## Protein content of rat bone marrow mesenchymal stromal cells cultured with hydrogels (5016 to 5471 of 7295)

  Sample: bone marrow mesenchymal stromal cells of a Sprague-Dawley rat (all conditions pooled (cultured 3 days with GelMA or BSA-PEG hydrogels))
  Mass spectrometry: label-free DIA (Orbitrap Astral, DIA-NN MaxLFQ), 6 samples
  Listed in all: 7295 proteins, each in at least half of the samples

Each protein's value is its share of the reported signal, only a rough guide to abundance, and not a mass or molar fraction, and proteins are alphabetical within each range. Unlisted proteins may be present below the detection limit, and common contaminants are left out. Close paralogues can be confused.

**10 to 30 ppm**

| symbol | name |
| --- | --- |
| Abca3 | Phospholipid-transporting ATPase ABCA3 |
| Angel2 | Angel homolog 2 |
| Ank3 | Ankyrin-3 |
| Arhgap21 | Rho GTPase activating protein 21 |
| Armc9 | LisH domain-containing protein ARMC9 |
| As3mt | Arsenite methyltransferase |
| Atf7ip | Activating transcription factor 7 interacting protein |
| Atp9a | Phospholipid-transporting ATPase |
| Axl | receptor protein-tyrosine kinase |
| B1WC88 | UPF0729 protein C18orf32 homolog |
| Bccip | BRCA2 and CDKN1A interacting protein |
| Bloc1s4 | Biogenesis of lysosomal organelles complex 1 subunit 4 |
| Brpf1 | Bromodomain and PHD finger containing, 1 |
| C2cd5 | C2 calcium-dependent domain containing 5 |
| Ca3 | Carbonic anhydrase 3 |
| Camsap1 | Calmodulin-regulated spectrin-associated protein 1 |
| Capn5 | Calpain 5 |
| Cbfb | Core-binding factor subunit beta |
| Ccdc141 | Coiled-coil domain-containing protein 141 |
| Ccdc9 | InaF-motif containing 1 |
| Cdc37l1 | Hsp90 co-chaperone Cdc37-like 1 |
| Cdk5 | Cyclin-dependent kinase 5 |
| Cdr2 | Cerebellar degeneration-related protein 2 |
| Cep164 | Centrosomal protein 164 |
| Cercam | Cerebral endothelial cell adhesion molecule |
| Chmp4c | Charged multivesicular body protein 4c |
| Cmtr1 | Cap-specific mRNA (nucleoside-2'-O-)-methyltransferase 1 |
| Cnot7 | CCR4-NOT transcription complex subunit 7 |
| Cntn6 | Contactin-6 |
| Coil | Coilin |
| Col4a5 | Collagen type IV alpha 5 chain |
| Cpeb4 | Cytoplasmic polyadenylation element binding protein 4 |
| Ctc1 | CST complex subunit CTC1 |
| Ctps2 | CTP synthase (glutamine hydrolyzing) |
| Cys1 | Cystin 1 |
| Daam1 | Dishevelled associated activator of morphogenesis 1 |
| Ddx24 | ATP-dependent RNA helicase |
| Ddx47 | RNA helicase |
| Decr2 | Peroxisomal 2,4-dienoyl-CoA reductase [(3E)-enoyl-CoA-producing] |
| Dhx36 | ATP-dependent DNA/RNA helicase DHX36 |
| Dnajb2 | DnaJ heat shock protein family (Hsp40) member B2 |
| Dnajc9 | DnaJ heat shock protein family (Hsp40) member C9 |
| Dock4 | Dedicator of cytokinesis 4 |
| Drap1 | Dr1-associated corepressor |
| Dtd2 | D-aminoacyl-tRNA deacylase |
| Dtnbp1 | Dysbindin |
| Egln1 | hypoxia-inducible factor-proline dioxygenase |
| Elmo2 | Engulfment and cell motility 2 |
| Emg1 | EMG1 N1-specific pseudouridine methyltransferase |
| Epha5 | receptor protein-tyrosine kinase |
| Esf1 | ESF1 homolog |
| F2r | Proteinase-activated receptor 1 |
| Fads2 | Acyl-CoA 6-desaturase |
| Faf1 | Fas associated factor 1 |
| Fas | Tumor necrosis factor receptor superfamily member 6 |
| Fez2 | Fasciculation and elongation protein zeta 2 |
| Fhod1 | Formin homology 2 domain containing 1 |
| Foxp1 | Forkhead box protein P1 |
| Fyn | Tyrosine-protein kinase Fyn |
| Gemin5 | Gem (nuclear organelle) associated protein 5 |
| Ginm1 | Glycosylated integral membrane protein 1 |
| Golph3l | Golgi phosphoprotein 3-like |
| Gpsm1 | G-protein-signaling modulator 1 |
| Gtf2e2 | Transcription initiation factor IIE subunit beta |
| Gtf3c2 | General transcription factor IIIC subunit 2 |
| Gtpbp1 | GTP-binding protein 1 |
| Hectd4 | HECT domain E3 ubiquitin protein ligase 4 |
| Igdcc4 | Immunoglobulin superfamily, DCC subclass, member 4 |
| Igf2bp1 | Insulin-like growth factor 2 mRNA-binding protein 1 |
| Igfbp4 | Insulin-like growth factor-binding protein 4 |
| Igfbp5 | Insulin-like growth factor-binding protein 5 |
| Igsf3 | Immunoglobulin superfamily, member 3 |
| Ints12 | Integrator complex subunit 12 |
| Ints13 | Integrator complex subunit 13 |
| Ints6 | Integrator complex subunit 6 |
| Itfg1 | Integrin alpha FG-GAP repeat containing 1 |
| Kalrn | Kalirin, RhoGEF kinase |
| Kdelr1 | ER lumen protein-retaining receptor 1 |
| Klf13 | KLF transcription factor 13 |
| Klhl13 | Kelch-like family member 13 |
| Lancl2 | LanC lantibiotic synthetase component C-like 2 (Bacterial) |
| Llph | Protein LLP homolog |
| Lpgat1 | Lysophosphatidylglycerol acyltransferase 1 |
| Lrba | LPS responsive beige-like anchor protein |
| Max | Protein max |
| Mdn1 | Midasin |
| Mgat4c | MGAT4 family, member C |
| Morf4l1 | Mortality factor 4-like protein 1 |
| Mpv17 | Mitochondrial inner membrane protein Mpv17 |
| Mrpl30 | Large ribosomal subunit protein uL30m |
| Msln | Mesothelin |
| Mt-nd1 | NADH-ubiquinone oxidoreductase chain 1 |
| Mtmr12 | Myotubularin-related protein 12 |
| Mtx3 | Metaxin |
| Mycbp2 | RCR-type E3 ubiquitin transferase |
| Nabp2 | SOSS complex subunit B1 |
| Nbeal1 | Neurobeachin-like 1 |
| Nbr1 | Next to BRCA1 gene 1 protein |
| Nek6 | Serine/threonine-protein kinase Nek6 |
| Nelfcd | Negative elongation factor complex member C/D |
| Nf2 | NF2, moesin-ezrin-radixin like (MERLIN) tumor suppressor |
| Nfatc4 | Nuclear factor of activated T-cells, cytoplasmic 4 |
| Nfia | Nuclear factor 1 A-type |
| Noc3l | Nucleolar complex protein 3 homolog |
| Nol7 | Nucleolar protein 7 |
| Nudt3 | Diphosphoinositol polyphosphate phosphohydrolase 1 |
| Ogfr | Opioid growth factor receptor |
| Oxr1 | Oxidation resistance protein 1 |
| Pcbp3 | Poly(rC) binding protein 3 |
| Pcdhga2 | Protocadherin gamma subfamily A, 5 |
| Pcdhgc5 | Protocadherin gamma C5 |
| Pdcd11 | Programmed cell death 11 |
| Pde8a | Phosphodiesterase |
| Pdzd8 | PDZ domain containing 8 |
| Pex6 | Peroxisomal ATPase PEX6 |
| Phc3 | Polyhomeotic homolog 3 |
| Phf8 | PHD finger protein 8 |
| Pithd1 | PITH domain containing 1 |
| Plat | Tissue-type plasminogen activator |
| Pop4 | Ribonuclease P protein subunit p29 |
| Ppp1r11 | E3 ubiquitin-protein ligase PPP1R11 |
| Ppp1r13l | Protein phosphatase 1, regulatory subunit 13 like |
| Ppp2r5e | Serine/threonine-protein phosphatase 2A 56 kDa regulatory subunit |
| Prg4 | Proteoglycan 4 |
| Prkcg | Protein kinase C gamma type |
| Prkci | Protein kinase C iota type |
| Psen1 | Presenilin-1 |
| Ptp4a2 | Protein tyrosine phosphatase type IVA 2 |
| Pyroxd2 | Pyridine nucleotide-disulfide oxidoreductase domain-containing protein 2 |
| R3hcc1 | R3H domain and coiled-coil containing 1 |
| Rasl12 | small monomeric GTPase |
| Rbm33 | RNA binding motif protein 33 |
| Rere | Arginine-glutamic acid dipeptide repeats protein |
| Ring1 | E3 ubiquitin-protein ligase RING1 |
| Rnf149 | Ring finger protein 149 |
| Rsf1 | Remodeling and spacing factor 1 |
| RT1-Aw2 | Class I histocompatibility antigen, Non-RT1.A alpha-1 chain |
| Sap30bp | SAP30 binding protein |
| Sema3c | Semaphorin-3C |
| Serpinb9 | Serpin family B member 9 |
| Slc38a4 | Sodium-coupled neutral amino acid transporter 4 |
| Slit2 | Slit guidance ligand 2 |
| Spats2 | Spermatogenesis associated, serine-rich 2 |
| Ssbp1 | Single-stranded DNA-binding protein, mitochondrial |
| Stard7 | StAR-related lipid transfer domain containing 7 |
| Stn1 | CST complex subunit STN1 |
| Stx3 | Syntaxin-3 |
| Stxbp5 | Syntaxin-binding protein 5 |
| Sufu | Suppressor of fused homolog |
| Swi5 | DNA repair protein SWI5 homolog |
| Syde1 | Rho GTPase-activating protein SYDE1 |
| Taok1 | Serine/threonine-protein kinase TAO1 |
| Tbc1d22a | TBC1 domain family, member 22a |
| Tbc1d2b | TBC1 domain family, member 2B |
| Tbc1d8b | TBC1 domain family member 8B |
| Tfb1m | Dimethyladenosine transferase 1, mitochondrial |
| Tia1 | TIA1 cytotoxic granule-associated RNA binding protein |
| Timm23-ps8 | Mitochondrial import inner membrane translocase subunit TIM23 |
| Tmod2 | Tropomodulin-2 |
| Tox2 | TOX high mobility group box family member 2 |
| Tp53bp2 | Tumor protein p53 binding protein, 2 |
| Trappc2b | Trafficking protein particle complex subunit 2B |
| Triap1 | TP53 regulated inhibitor of apoptosis 1 |
| Trim46 | Tripartite motif-containing protein 46 |
| Trmt1l | tRNA (guanine(27)-N(2))-dimethyltransferase |
| Ttc17 | Tetratricopeptide repeat protein 17 |
| Ttc27 | Tetratricopeptide repeat protein 27 |
| Tubgcp6 | Tubulin, gamma complex associated protein 6 |
| Ubac2 | UBA domain containing 2 |
| Ubap1 | Ubiquitin-associated protein 1 |
| Ubqln4 | Ubiquilin 4 |
| Ugcg | Ceramide glucosyltransferase |
| Uimc1 | BRCA1-A complex subunit RAP80 |
| Uros | uroporphyrinogen-III synthase |
| Usp24 | ubiquitinyl hydrolase 1 |
| Usp9y | ubiquitinyl hydrolase 1 |
| Vps33b | Vacuolar protein sorting-associated protein 33B |
| Wac | WW domain-containing adaptor with coiled-coil |
| Wdr44 | WD repeat-containing protein 44 |
| Wwc3 | WWC family member 3 |
| Yipf6 | Protein YIPF6 |
| Zfp598 | RING-type E3 ubiquitin transferase |
| Znf830 | Zinc finger protein 830 |

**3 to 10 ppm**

| gene | name |
| --- | --- |
| Aar2 | Protein AAR2 homolog |
| Abca9 | ATP binding cassette subfamily A member 9 |
| Abhd17b | Alpha/beta hydrolase domain-containing protein 17B |
| Acacb | acetyl-CoA carboxylase |
| Accs | 1-aminocyclopropane-1-carboxylate synthase |
| Adam23 | ADAM metallopeptidase domain 23 |
| Adamtsl5 | ADAMTS-like 5 |
| Afg1l | AFG1-like ATPase |
| Afg2a | Spermatogenesis associated 5 |
| Agpat3 | 1-acylglycerol-3-phosphate O-acyltransferase 3 |
| Akt2 | non-specific serine/threonine protein kinase |
| Aldh1l1 | Cytosolic 10-formyltetrahydrofolate dehydrogenase |
| Aldh5a1 | Succinate-semialdehyde dehydrogenase, mitochondrial |
| Amot | Angiomotin |
| Amotl2 | Angiomotin-like protein 2 |
| Aox1 | Aldehyde oxidase 1 |
| Ap1ar | Adaptor-related protein complex 1 associated regulatory protein |
| Arhgap23 | Rho GTPase activating protein 23 |
| Arid5b | AT-rich interactive domain-containing protein 5B |
| Arl6 | ADP-ribosylation factor-like protein 6 |
| Armc8 | Armadillo repeat-containing protein 8 |
| Atxn1 | Ataxin-1 |
| Bltp3b | Bridge-like lipid transfer protein family member 3B |
| Bptf | Bromodomain PHD finger transcription factor |
| C10h17orf75 | Similar to Protein Njmu-R1 |
| C2cd2l | C2CD2-like |
| Camsap2 | Calmodulin-regulated spectrin-associated protein 2 |
| Carmil1 | Capping protein regulator and myosin 1 linker 1 |
| Cbl | E3 ubiquitin-protein ligase CBL |
| Ccdc137 | Coiled-coil domain containing 137 |
| Ccm2 | CCM2 scaffold protein |
| Cdc42ep3 | CDC42 effector protein 3 |
| Cdkl5 | Cyclin-dependent kinase-like 5 |
| Cdkn2c | Cyclin-dependent kinase inhibitor 2C |
| Cds2 | Phosphatidate cytidylyltransferase 2 |
| Cep135 | Centrosomal protein 135 |
| Cfdp1 | Craniofacial development protein 1 |
| Chchd7 | Coiled-coil-helix-coiled-coil-helix domain-containing protein 7 |
| Chpt1 | Cholinephosphotransferase 1 |
| Ciao1 | Probable cytosolic iron-sulfur protein assembly protein CIAO1 |
| Cldnd1 | Claudin domain containing 1 |
| Clec11a | C-type lectin domain family 11 member A |
| Clock | Circadian locomoter output cycles protein kaput |
| Cnot10 | CCR4-NOT transcription complex subunit 10 |
| Cnot9 | CCR4-NOT transcription complex subunit 9 |
| Cobl | Cordon-bleu WH2 repeat protein |
| Commd1 | COMM domain-containing protein 1 |
| Coq5 | 2-methoxy-6-polyprenyl-1,4-benzoquinol methylase, mitochondrial |
| Coq6 | Ubiquinone biosynthesis monooxygenase COQ6, mitochondrial |
| Cplx2 | Complexin-2 |
| Cpne5 | Copine 5 |
| Crocc | Ciliary rootlet coiled-coil, rootletin |
| Crtc2 | CREB-regulated transcription coactivator 2 |
| Crtc3 | CREB regulated transcription coactivator 3 |
| Daam2 | Dishevelled associated activator of morphogenesis 2 |
| Dcn | Decorin |
| Ddx20 | RNA helicase |
| Dennd1a | DENN domain containing 1A |
| Dhx37 | RNA helicase |
| Dis3l2 | DIS3-like exonuclease 2 |
| Dlgap4 | DLG associated protein 4 |
| Dnmt1 | DNA (cytosine-5)-methyltransferase |
| Dpagt1 | UDP-N-acetylglucosamine--dolichyl-phosphate N-acetylglucosaminephosphotransferase |
| Dram2 | DNA damage-regulated autophagy modulator protein 2 |
| Eef2k | Eukaryotic elongation factor 2 kinase |
| Efna5 | EPH-related receptor tyrosine kinase ligand 7 |
| Efnb1 | Ephrin-B1 |
| Ehmt1 | Euchromatic histone lysine methyltransferase 1 |
| Ehmt2 | Euchromatic histone lysine methyltransferase 2 |
| Elp5 | Elongator complex protein 5 |
| Ep300 | histone acetyltransferase |
| Ep400 | E1A binding protein p400 |
| Ephb3 | Ephrin type-B receptor 3 |
| Eps8 | Epidermal growth factor receptor kinase substrate 8 |
| Ercc3 | General transcription and DNA repair factor IIH helicase/translocase subunit XPB |
| Etv6 | ETS variant transcription factor 6 |
| Fadd | FAS-associated death domain protein |
| Fam8a1 | Family with sequence similarity 8, member A1 |
| Fat4 | FAT atypical cadherin 4 |
| Fbxo30 | F-box only protein 30 |
| Fbxo38 | F-box protein 38 |
| Fbxo4 | F-box protein 4 |
| Fgfr1op2 | FGFR1 oncogene partner 2 homolog |
| Fig4 | FIG4 phosphoinositide 5-phosphatase |
| Fnbp4 | Formin binding protein 4 |
| Foxc1 | Forkhead box C1 |
| Gabarapl1 | Gamma-aminobutyric acid receptor-associated protein-like 1 |
| Gabpa | GA binding protein transcription factor subunit alpha |
| Gamt | Guanidinoacetate N-methyltransferase |
| Gclm | Glutamate--cysteine ligase regulatory subunit |
| Gfm2 | Ribosome-releasing factor 2, mitochondrial |
| Gid4 | GID complex subunit 4 |
| Gmpr | GMP reductase |
| Gne | Glucosamine (UDP-N-acetyl)-2-epimerase/N-acetylmannosamine kinase |
| Gnpnat1 | Glucosamine 6-phosphate N-acetyltransferase |
| Grhpr | Glyoxylate and hydroxypyruvate reductase |
| Gtf2a1 | Transcription initiation factor IIA subunit 1 |
| Gtf3c5 | General transcription factor IIIC subunit 5 |
| Gykl1 | glycerol kinase |
| Hectd3 | HECT domain E3 ubiquitin protein ligase 3 |
| Helz | Helicase with zinc finger |
| Hint1l2 | Adenosine 5'-monophosphoramidase HINT1 |
| Hmgcs2 | Hydroxymethylglutaryl-CoA synthase, mitochondrial |
| Hspbap1 | HSPB1-associated protein 1 |
| Hspbp1 | Hsp70-binding protein 1 |
| Htt | Huntingtin |
| Ilf3 | Interleukin enhancer binding factor 3 |
| Inpp5b | phosphoinositide 5-phosphatase |
| Inppl1 | Phosphatidylinositol 3,4,5-trisphosphate 5-phosphatase 2 |
| Ints9 | Integrator complex subunit 9 |
| Kat2a | Histone acetyltransferase |
| L2hgdh | L-2-hydroxyglutarate dehydrogenase, mitochondrial |
| Leng8 | Leukocyte receptor cluster member 8 |
| Lhpp | Phospholysine phosphohistidine inorganic pyrophosphate phosphatase |
| Lipt2 | Octanoyl-[acyl-carrier-protein]:protein N-octanoyltransferase LIPT2, mitochondrial |
| Lonp2 | Lon protease homolog 2, peroxisomal |
| Lpcat2 | Lysophosphatidylcholine acyltransferase 2 |
| Lrch2 | Leucine rich repeats and calponin homology domain containing 2 |
| Lrrc32 | Leucine rich repeat containing 32 |
| Maco1 | Macoilin |
| Maged1 | Melanoma-associated antigen D1 |
| Map2k3 | mitogen-activated protein kinase kinase |
| Mapkap1 | Target of rapamycin complex 2 subunit MAPKAP1 |
| Marchf5 | E3 ubiquitin-protein ligase MARCHF5 |
| Matn4 | Matrilin 4 |
| Mblac2 | Metallo-beta-lactamase domain containing 2 |
| Mbtps2 | Membrane-bound transcription factor site-2 protease |
| Mcm3 | DNA replication licensing factor MCM3 |
| Mcm3ap | Minichromosome maintenance complex component 3 associated protein |
| Med15 | Mediator of RNA polymerase II transcription subunit 15 |
| Med25 | Mediator of RNA polymerase II transcription subunit 25 |
| Meis1 | Meis homeobox 1 |
| Mettl16 | U6 small nuclear RNA (adenine-(43)-N(6))-methyltransferase |
| Mff | Mitochondrial fission factor |
| Mgrn1 | E3 ubiquitin-protein ligase MGRN1 |
| Mindy3 | Ubiquitin carboxyl-terminal hydrolase MINDY |
| Mlf2 | Myeloid leukemia factor 2 |
| Mlkl | Mixed lineage kinase domain like pseudokinase |
| Mms19 | MMS19 nucleotide excision repair protein |
| Mob2 | MOB kinase activator 2 |
| Morc2 | MORC family CW-type zinc finger 2 |
| Mrpl33 | Large ribosomal subunit protein bL33m |
| Mtif3 | Mitochondrial translational initiation factor 3 |
| Mycbp2 | RCR-type E3 ubiquitin transferase |
| Naa16 | N(alpha)-acetyltransferase 16, NatA auxiliary subunit |
| Nars2 | asparagine--tRNA ligase |
| Ndufa4l2 | NDUFA4, mitochondrial complex associated like 2 |
| Ndufaf6 | NADH dehydrogenase (ubiquinone) complex I, assembly factor 6 |
| Ndufaf7 | Protein arginine methyltransferase NDUFAF7, mitochondrial |
| Nfic | Nuclear factor 1 |
| Nif3l1 | NIF3-like protein 1 |
| Nipbl | Nipped-B protein |
| Nmnat1 | Nicotinamide-nucleotide adenylyltransferase |
| Nsun4 | 5-methylcytosine rRNA methyltransferase NSUN4 |
| Ntm | Neurotrimin |
| Osbpl1a | Oxysterol-binding protein-related protein 1 |
| Pald1 | Paladin |
| Paox | Polyamine oxidase |
| Papolg | polynucleotide adenylyltransferase |
| Parp2 | Poly (ADP-ribose) polymerase 2 |
| Pdcd2l | Programmed cell death 2-like |
| Pdgfrl | Platelet-derived growth factor receptor-like protein |
| Peds1 | Plasmanylethanolamine desaturase 1 |
| Pex11b | Peroxisomal biogenesis factor 11 beta |
| Phyh | Phytanoyl-CoA dioxygenase, peroxisomal |
| Pla2g12a | Phospholipase A2, group XIIA |
| Plcd3 | Phosphoinositide phospholipase C |
| Plekhf2 | Pleckstrin homology and FYVE domain containing 2 |
| Pnpo | Pyridoxine-5'-phosphate oxidase |
| Ppil4 | Peptidyl-prolyl cis-trans isomerase |
| Ppp1r12b | Protein phosphatase 1 regulatory subunit |
| Ppp2r5a | Serine/threonine-protein phosphatase 2A 56 kDa regulatory subunit |
| Psen2 | Presenilin-2 |
| Ptrhd1 | peptidyl-tRNA hydrolase |
| Pts | 6-pyruvoyl tetrahydrobiopterin synthase |
| Qpctl | glutaminyl-peptide cyclotransferase |
| Qrich1 | Glutamine-rich 1 |
| Qtrt1 | Queuine tRNA-ribosyltransferase catalytic subunit 1 |
| Rab24 | Max dimerization protein 3 |
| Rars2 | arginine--tRNA ligase |
| Rbm19 | RNA binding motif protein 19 |
| Rbpms | RNA-binding protein with multiple splicing |
| Rel | REL proto-oncogene, NF-kB subunit |
| Retreg1 | Zinc finger protein 622 |
| Ripk1 | Receptor interacting serine/threonine kinase 1 |
| Rnf170 | E3 ubiquitin-protein ligase RNF170 |
| Rnf214 | Ring finger protein 214 |
| Rpap3 | RNA polymerase II-associated protein 3 |
| Rprd1a | Regulation of nuclear pre-mRNA domain-containing protein |
| Rrp1 | Ribosomal RNA processing 1 |
| RT1-CE14 | RT1 class I, locus CE14 |
| Rtf1 | Rtf1, Paf1/RNA polymerase II complex component, homolog (S. cerevisiae) |
| Rtn4ip1 | Reticulon 4 interacting protein 1 |
| Sav1 | Protein salvador homolog 1 |
| Scrn2 | Secernin-2 |
| Scyl2 | SCY1 like pseudokinase 2 |
| Sde2 | UBL fusion protein SDE2 |
| Sec22a | Vesicle-trafficking protein SEC22a |
| Selenbp1 | Methanethiol oxidase |
| Selenot | Thioredoxin reductase-like selenoprotein T |
| Setd2 | [histone H3]-lysine(36) N-trimethyltransferase |
| Sfrp1 | Secreted frizzled-related protein 1 |
| Sfswap | Splicing factor, suppressor of white-apricot homolog |
| Sfxn2 | Sidoreflexin |
| Sgf29 | SAGA-associated factor 29 |
| Sh3glb2 | Endophilin-B2 |
| Sik3 | non-specific serine/threonine protein kinase |
| Sin3a | SIN3 transcription regulator family member A |
| Slc16a7 | Monocarboxylate transporter 2 |
| Slc25a51 | Mitochondrial nicotinamide adenine dinucleotide transporter SLC25A51 |
| Slc30a9 | Proton-coupled zinc antiporter SLC30A9, mitochondrial |
| Slc50a1 | Sugar transporter SWEET1 |
| Slc6a9 | Sodium- and chloride-dependent glycine transporter 1 |
| Slx9 | SLX9 ribosome biogenesis factor |
| Smad1 | Mothers against decapentaplegic homolog |
| Smndc1 | Survival of motor neuron-related-splicing factor 30 |
| Snrnp27 | U4/U6.U5 small nuclear ribonucleoprotein 27 kDa protein |
| Snx16 | Sorting nexin-16 |
| Snx33 | Sorting nexin |
| Snx8 | Sorting nexin 8 |
| Spats2l | SPATS2-like protein |
| Spen | Spen family transcriptional repressor |
| Spout1 | SPOUT domain containing methyltransferase 1 |
| Srbd1 | S1 RNA binding domain 1 |
| Srfbp1 | Serum response factor-binding protein 1 |
| Ssu72 | RNA polymerase II subunit A C-terminal domain phosphatase SSU72 |
| Stag1 | Cohesin subunit SA |
| Stat5a | Signal transducer and activator of transcription |
| Stim2 | Stromal interaction molecule 2 |
| Stk11ip | Serine/threonine-protein kinase 11-interacting protein |
| Stk26 | non-specific serine/threonine protein kinase |
| Supt4h1 | Transcription elongation factor SPT4 |
| Svbp | Small vasohibin-binding protein |
| Tacc2 | Transforming, acidic coiled-coil containing protein 2 |
| Taco1 | Translational activator of cytochrome c oxidase 1 |
| Tcf25 | Transcription factor 25 |
| Tcf25 | Transcription factor 25 |
| Tcp11l1 | T-complex 11 like 1 |
| Tead1 | TEA domain transcription factor 1 |
| Tecpr1 | Tectonin beta-propeller repeat-containing protein 1 |
| Ten1 | TEN1 subunit of CST complex |
| Terf2ip | Telomeric repeat-binding factor 2-interacting protein 1 |
| Timm10b | Mitochondrial import inner membrane translocase subunit Tim10 B |
| Tle1 | TLE family member 1, transcriptional corepressor |
| Tmem147 | BOS complex subunit TMEM147 |
| Tnip1 | TNFAIP3 interacting protein 1 |
| Tnpo3 | Transportin 3 |
| Tpra1 | Transmembrane protein adipocyte-associated 1 |
| Trappc2 | Trafficking protein particle complex 2 |
| Trim32 | RING-type E3 ubiquitin transferase |
| Trim33 | Tripartite motif-containing 33 |
| Trmt6 | tRNA (adenine(58)-N(1))-methyltransferase non-catalytic subunit TRM6 |
| Tsen34 | tRNA-splicing endonuclease subunit Sen34 |
| Ttc19 | Tetratricopeptide repeat protein 19, mitochondrial |
| Ttc39b | Tetratricopeptide repeat protein 39B |
| Ttc39c | Tetratricopeptide repeat protein 39C |
| Uhrf2 | E3 ubiquitin-protein ligase UHRF |
| Usp16 | Ubiquitin carboxyl-terminal hydrolase 16 |
| Utp23 | UTP23, small subunit processome component |
| Vipas39 | Spermatogenesis-defective protein 39 homolog |
| Vps50 | Syndetin |
| Vps53 | Vacuolar protein sorting-associated protein 53 homolog |
| Vsig10 | V-set and immunoglobulin domain containing 10 |
| Vsir | V-set immunoregulatory receptor |
| Wapl | WAPL cohesin release factor |
| Wdr13 | WD repeat domain 13 |
| Yipf1 | Protein YIPF |
| Yju2 | Splicing factor YJU2 |
| Ywhah | Tyrosine 3-monooxygenase/tryptophan 5-monooxygenase activation protein, eta |
| Zfand1 | Zinc finger AN1-type containing 1 |
| Zfp512 | Zinc finger protein 512 |
| Zgpat | Zinc finger CCCH-type with G patch domain-containing protein |
| Zhx1 | Zinc fingers and homeoboxes protein 1 |